# Ighv5-15 Immunoglobulin heavy variable 5-15 in Mus musculus

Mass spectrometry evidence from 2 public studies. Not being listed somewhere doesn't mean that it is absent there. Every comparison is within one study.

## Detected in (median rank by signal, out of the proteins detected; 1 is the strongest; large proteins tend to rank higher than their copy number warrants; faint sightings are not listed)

* cerebrospinal fluid: rank 880 of 2200 (1 study)

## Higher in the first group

* 12 days after Trypanosoma brucei brucei infection vs before infection, in control Black mice [blood plasma of C57BL/6 (Black) mice]: 53-fold (n=3)
* 12 days after Trypanosoma brucei brucei infection vs before infection, in haptoglobin-knockout mice [blood plasma of haptoglobin-knockout mice]: 31-fold (n=3)

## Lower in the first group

* 5 days after Trypanosoma brucei brucei infection vs before infection, in control Black mice [blood plasma of C57BL/6 (Black) mice]: 4-fold (n=4)
* pexidartinib (PLX3397) microglia depletion vs untreated control [cerebrospinal fluid of 3-month-old C57BL/6J mice]: 2.2-fold (n=9)